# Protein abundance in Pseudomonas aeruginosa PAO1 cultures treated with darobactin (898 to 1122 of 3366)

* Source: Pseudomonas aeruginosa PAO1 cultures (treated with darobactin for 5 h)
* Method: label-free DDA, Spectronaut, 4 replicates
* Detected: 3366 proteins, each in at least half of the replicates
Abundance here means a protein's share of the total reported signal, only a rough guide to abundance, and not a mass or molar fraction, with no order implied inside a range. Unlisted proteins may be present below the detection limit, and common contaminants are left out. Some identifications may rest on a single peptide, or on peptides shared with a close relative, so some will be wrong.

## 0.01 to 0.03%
* apaG – Protein ApaG [Q9I5U6]
* apeB – Probable M18 family aminopeptidase 2 [Q9HYZ3]
* argA – Amino-acid acetyltransferase [P22567]
* argB – Acetylglutamate kinase [Q9HTN2]
* argF – Ornithine carbamoyltransferase, anabolic [P11724]
* atpB – ATP synthase subunit a [Q9HT14]
* azu – Azurin [P00282]
* bdhA – 3-hydroxybutyrate dehydrogenase [Q9I2A6]
* cbrB – Two-component response regulator CbrB [Q9HV73]
* ccpA – Cytochrome c551 peroxidase [P14532]
* clpP1 – ATP-dependent Clp protease proteolytic subunit 1 [Q9I2U1]
* cmpX – Small-conductance mechanosensitive channel [G3XCV6]
* cysD – Sulfate adenylyltransferase subunit 2 [O50273]
* cysP – Thiosulfate-binding protein [Q9I3L9]
* dnaE – DNA polymerase III subunit alpha [Q9HXZ1]
* dsbE – Thiol:disulfide interchange protein DsbE [Q9I3N1]
* eagT6 – Effector EagT6 [Q9I738]
* epd – Erythrose-4-phosphate dehydrogenase [Q9I5Y5]
* fabH – Beta-ketoacyl-[acyl-carrier-protein] synthase III [Q9HYR2]
* fbp – Fructose-1,6-bisphosphatase class 1 [Q9HU73]
* fimL – Scaffold protein FimL [Q9I2S3]
* fleN – Antiactivator FleN [G3XD64]
* fliN – Flagellar motor switch protein FliN [Q51466]
* folP – Dihydropteroate synthase [Q9HV49]
* fruI – phosphoenolpyruvate--protein phosphotransferase [Q9HY55]
* ftnA – Bacterial ferritin [Q9HWF9]
* gbuA – Guanidinobutyrase [Q9I3S3]
* gcvH1 – Glycine cleavage system H protein 1 [Q9I136]
* gloA1 – Lactoylglutathione lyase [Q9HY85]
* gshA – Glutamate--cysteine ligase [Q9HTY6]
* hcnC – Hydrogen cyanide synthase subunit HcnC [G3XD12]
* hemC – Porphobilinogen deaminase [Q60169]
* hemH – Ferrochelatase [Q9HVD7]
* hfq – RNA-binding protein Hfq [Q9HUM0]
* hisB – Imidazoleglycerol-phosphate dehydratase [Q9HU41]
* hisC1 – Histidinol-phosphate aminotransferase 1 [Q9HVX0]
* hisH1 – Imidazole glycerol phosphate synthase subunit HisH 1 [Q9HU42]
* htpX – Protease HtpX [Q9I013]
* hutC – Histidine utilization repressor [Q9HU78]
* iscA – Iron-binding protein IscA [Q9HXJ0]
* iscR – IscR [Q9HXI7]
* ispH – 4-hydroxy-3-methylbut-2-enyl diphosphate reductase [Q9HVM7]
* kdsA – 2-dehydro-3-deoxyphosphooctonate aldolase [Q9ZFK4]
* lasB – Elastase [P14756]
* leuA – 2-isopropylmalate synthase [Q9HXK5]
* liuE – 3-hydroxy-3-isohexenylglutaryl-CoA/hydroxy-methylglutaryl-CoA lyase [Q9I2A0]
* liuR – Regulator of liu genes [Q9I295]
* lnt – Apolipoprotein N-acyltransferase [Q9ZI86]
* map – Methionine aminopeptidase [Q9HXY1]
* mcpN – Methyl-accepting chemotaxis protein McpN [Q9I055]
* metXS – Homoserine O-succinyltransferase [P57714]
* metY – Homocysteine synthase [Q9HUE4]
* minE – Cell division topological specificity factor [Q9HYZ5]
* mliC – Membrane-bound lysozyme inhibitor of C-type lysozyme [Q9I574]
* mscL – Large-conductance mechanosensitive channel [Q9HVH7]
* mupP – N-acetylmuramic acid 6-phosphate phosphatase [Q9HZ62]
* murE – UDP-N-acetylmuramoyl-L-alanyl-D-glutamate--2,6-diaminopimelate ligase [Q59650]
* murG – UDP-N-acetylglucosamine--N-acetylmuramyl-(pentapeptide) pyrophosphoryl-undecaprenol N-acetylglucosamine transferase [Q9HW01]
* mutL – DNA mismatch repair protein MutL [Q9HUL8]
* mutS – DNA mismatch repair protein MutS [Q9HY08]
* nadA – Quinolinate synthase [Q9I4W9]
* narX – Sensor protein [G3XD66]
* nfuA – Fe/S biogenesis protein NfuA [Q9I2P8]
* nmoA – Nitronate monooxygenase [Q9HWH9]
* nqrF – Na(+)-translocating NADH-quinone reductase subunit F [Q9HZL1]
* nrdJa – Vitamin B12-dependent ribonucleotide reductase [Q9HT76]
* nrdR – Transcriptional repressor NrdR [Q9HWX1]
* nusB – Transcription antitermination protein NusB [Q9HWX6]
* opdC – Histidine porin OpdC [Q9I6X0]
* oprB – Porin B [Q51485]
* osmC – Osmotically inducible protein OsmC [Q9I773]
* PA0038 – Dodecin flavoprotein [Q9I794]
* PA0068 – YheV family metal-binding protein [Q9I764]
* PA0126 – Lipoprotein [Q9I706]
* PA0156 – Probable Resistance-Nodulation-Cell Division (RND) efflux membrane fusion protein [Q9I6X6]
* PA0157 – Probable Resistance-Nodulation-Cell Division (RND) efflux membrane fusion protein [Q9I6X5]
* PA0171 – ATP-binding protein [Q9I6W1]
* PA0315 – DUF4399 domain-containing protein [Q9I6H6]
* PA0371 – Insulinase family protein [Q9I6C3]
* PA0372 – Probable zinc protease [Q9I6C2]
* PA0446 – CoA transferase [Q9I672]
* PA0494 – Probable acyl-CoA carboxylase subunit [Q9I624]
* PA0508 – Probable acyl-CoA dehydrogenase [Q9I610]
* PA0534 – FAD dependent oxidoreductase domain-containing protein [Q9I602]
* PA0759 – Folate-binding protein [Q9I5H0]
* PA0804 – Probable oxidoreductase [Q9I5D4]
* PA0848 – Probable alkyl hydroperoxide reductase [Q9I593]
* PA0891 – Peptidase M14 [G3XCZ4]
* PA0935 – NTP pyrophosphohydrolase MazG-like domain-containing protein [Q9I523]
* PA0943 – Dehydrogenase [Q9I515]
* PA0953 – Probable thioredoxin [Q9I505]
* PA0955 – Lipoprotein [Q9I503]
* PA0959 – HIT domain-containing protein [Q9I500]
* PA0961 – Probable cold-shock protein [Q9I4Z8]
* PA1076 – Acetyl-CoA carboxylase alpha subunit [Q9I4Q3]
* PA1202 – Probable hydrolase [Q9I4D6]
* PA1209 – Rhodanese domain-containing protein [Q9I4C9]
* PA1216 – Methyltransferase domain-containing protein [Q9I4C2]
* PA1462 – Probable plasmid partitioning protein [G3XCW7]
* PA1494 – Mucoidy inhibitor MuiA [Q9I3L8]
* PA1533 – Nucleoid-associated protein PA1533 [Q9I3I0]
* PA1605 – Amidohydrolase-related domain-containing protein [Q9I3B6]
* PA1646 – Probable chemotaxis transducer [Q9I379]
* PA1657 – Type VI secretion system contractile sheath small subunit [Q9I368]
* PA1745 – Lipoprotein [Q9I2Z2]
* PA1746 – Macro domain-containing protein [Q9I2Z1]
* PA1768 – Putative ATP-dependent zinc protease domain-containing protein [Q9I2X1]
* PA1821 – Probable enoyl-CoA hydratase/isomerase [Q9I2S4]
* PA1894 – Fe2OG dioxygenase domain-containing protein [Q9I2K3]
* PA1923 – Cobaltochelatase subunit CobN [Q9I2I1]
* PA2033 – FAD-binding FR-type domain-containing protein [Q9I282]
* PA2044 – Cysteine protease [Q9I271]
* PA2199 – Probable dehydrogenase [Q9I1R8]
* PA2410 – Metal ABC transporter substrate-binding protein [Q9I171]
* PA2707 – AAA+ ATPase domain-containing protein [Q9I0D5]
* PA2729 – Uncharacterized protein [Q9I0B3]
* PA2737 – HTH merR-type domain-containing protein [Q9I0A5]
* PA2770 – Uncharacterized isomerase PA2770 [Q9I073]
* PA2826 – Glutathione peroxidase [Q9I017]
* PA2831 – Peptidase M14 carboxypeptidase A domain-containing protein [Q9I012]
* PA2900 – Probable outer membrane protein [Q9HZU7]
* PA2982 – Biopolymer transporter ExbD [Q9HZM2]
* PA3017 – Universal stress protein [Q9HZI9]
* PA3054 – Peptidase M14 carboxypeptidase A domain-containing protein [Q9HZF4]
* PA3123 – RidA family protein [Q9HZA1]
* PA3202 – YCII-related domain-containing protein [Q9HZ38]
* PA3214 – ABC-type transport auxiliary lipoprotein component domain-containing protein [Q9HZ26]
* PA3295 – Probable HIT family protein [Q9HYU8]
* PA3356 – GS catalytic domain-containing protein [Q9HYP0]
* PA3453 – UPF0502 protein PA3453 [Q9HYF3]
* PA3459 – asparagine synthase (glutamine-hydrolyzing) [Q9HYE7]
* PA3466 – Probable ATP-dependent RNA helicase [Q9HYE0]
* PA3611 – Secreted protein [Q9HY15]
* PA3613 – Xylulose 5-phosphate/Fructose 6-phosphate phosphoketolase N-terminal domain-containing protein [Q9HY13]
* PA3641 – Probable amino acid permease [Q9HXZ0]
* PA3669 – DUF4340 domain-containing protein [Q9HXX1]
* PA3690 – Probable metal-transporting P-type ATPase [Q9HXV0]
* PA3712 – Tellurite resistance TerB family protein [Q9HXS9]
* PA3849 – Nucleoid-associated protein PA3849 [Q9HXF7]
* PA3891 – Quaternary amine transport ATP-binding protein [Q9HXC2]
* PA3922 – Uncharacterized protein PA3922 [Q9HX91]
* PA3925 – Probable acyl-CoA thiolase [G3XD40]
* PA3967 – Globin domain-containing protein [Q9HX49]
* PA3981 – PhoH-like protein [Q9HX38]
* PA3992 – Lytic murein transglycosylase [Q9HX28]
* PA4017 – Oxidoreductase [Q9HX10]
* PA4058 – Lipoprotein [Q9HWX0]
* PA4115 – AMP nucleosidase [Q9HWR5]
* PA4129 – DUF934 domain-containing protein [Q9HWQ2]
* PA4317 – Transmembrane protein [Q9HW84]
* PA4440 – Thioesterase domain-containing protein [Q9HVX5]
* PA4445 – GTP cyclohydrolase 1 type 2 homolog [Q9HVX2]
* PA4463 – Ribosome hibernation promoting factor [Q9HVV5]
* PA4475 – CN hydrolase domain-containing protein [Q9HVU6]
* PA4498 – Probable metallopeptidase [Q9HVS3]
* PA4513 – Probable oxidoreductase [Q9HVQ8]
* PA4636 – Phospholipid/glycerol acyltransferase domain-containing protein [Q9HVF5]
* PA4667 – TPR repeat-containing protein PA4667 [P42810]
* PA4673.14 – Putative 2C-like protein phosphatase [C6JW52]
* PA4689 – Mce/MlaD domain-containing protein [Q9HVA6]
* PA4699 – Uncharacterized protein [Q9HV97]
* PA4722 – Aminotransferase [Q9HV76]
* PA4738 – UPF0337 protein PA4738 [Q9HV61]
* PA4772 – D-lactate dehydrogenase (cytochrome) [Q9HV36]
* PA4785 – Probable acyl-CoA thiolase [Q9HV23]
* PA4793 – DUF4136 domain-containing protein [Q9HV15]
* PA4851 – Zinc finger/thioredoxin putative domain-containing protein [Q9HUW2]
* PA4872 – Oxaloacetate decarboxylase [Q9HUU1]
* PA4880 – Bacterioferritin [Q9HUT3]
* PA4963 – ABC-type transport auxiliary lipoprotein component domain-containing protein [Q9HUK2]
* PA5004 – Probable glycosyl transferase [Q9HUG1]
* PA5028 – AAA domain-containing protein [Q9HUE1]
* PA5080 – Proline iminopeptidase [Q9HUA3]
* PA5096 – Probable binding protein component of ABC transporter [Q9HU87]
* PA5148 – Probable Fe(2+)-trafficking protein [Q9HU36]
* PA5217 – Probable binding protein component of ABC iron transporter PA5217 [Q9HTX3]
* PA5220 – Uncharacterized protein [Q9HTX0]
* PA5301 – Probable transcriptional regulator [Q9HTQ3]
* PA5335 – YicC family protein [Q9HTM3]
* PA5422 – Putative glucose-6-phosphate 1-epimerase [Q9HTE2]
* PA5508 – Probable glutamine synthetase [Q9HT65]
* parE – DNA topoisomerase 4 subunit B [Q9HUJ8]
* pchA – Salicylate biosynthesis isochorismate synthase [Q51508]
* pdxY – Pyridoxal kinase PdxY [Q9HT57]
* phnA – Anthranilate synthase component 1, pyocyanine specific [P09785]
* pigA – Heme oxygenase PigA [G3XCZ8]
* pilU – Type IV pilus ATPase PilU [G3XCX3]
* pilY1 – Type IV pilus biogenesis factor PilY1 [Q9HVM8]
* pilZ – Type 4 fimbrial biogenesis protein PilZ [G3XCZ3]
* pncB1 – Nicotinate phosphoribosyltransferase 1 [Q9HUP4]
* poxB – Pyruvate dehydrogenase (Cytochrome) [Q9HTQ7]
* ppnP – Pyrimidine/purine nucleoside phosphorylase [Q9I3E3]
* prfA – Peptide chain release factor 1 [P42806]
* prmB – Ribosomal protein uL3 glutamine methyltransferase [Q9I347]
* pth – Peptidyl-tRNA hydrolase [Q9HVC3]
* pvdE – Pyoverdine biosynthesis protein PvdE [Q9I183]
* pvdR – Pyoverdine export membrane fusion protein PvdR [Q9I191]
* pyrF – Orotidine 5'-phosphate decarboxylase [Q59654]
* rbsC – Membrane protein component of ABC ribose transporter [Q9I2F6]
* recN – DNA repair protein RecN [Q9HV41]
* rimK – Probable alpha-L-glutamate ligase [Q9HTZ2]
* rpiA – Ribose-5-phosphate isomerase A [Q9I6G1]
* senC – SenC [Q9I718]
* soj – Chromosome partitioning protein Soj [Q9HT11]
* spdH – Spermidine dehydrogenase, SpdH [Q9HXS8]
* spuB – Probable glutamine synthetase [Q9I6J3]
* sspA – Stringent starvation protein A [Q9HVY7]
* sstT – Serine/threonine transporter SstT [Q9I273]
* surE – 5'-nucleotidase SurE [Q9HY05]
* tatA – Sec-independent protein translocase protein TatA [Q9HUB5]
* tgt – Queuine tRNA-ribosyltransferase [Q9HXH9]
* tolA – Tol-Pal system protein TolA [P50600]
* tolR – Tol-Pal system protein TolR [P50599]
* trkA – Trk system potassium uptake protein TrkA [Q9I7B0]
* truB – tRNA pseudouridine synthase B [P72154]
* tsi7 – Immune protein Tsi7 [Q9I732]
* ubiH – UbiH protein [Q9HTW7]
* ung – Uracil-DNA glycosylase [Q9I5H9]
* uup – ATP-binding protein Uup [Q9HZI7]
* uvrA – UvrABC system protein A [Q9HWG0]
* uvrD – DNA 3'-5' helicase [G3XD04]
* xcpQ – Secretin XcpQ [P35818]
* xenB – Xenobiotic reductase [Q9HW45]
* ychF – Ribosome-binding ATPase YchF [Q9HVC2]
* zapE – Cell division protein ZapE [Q9HVX7]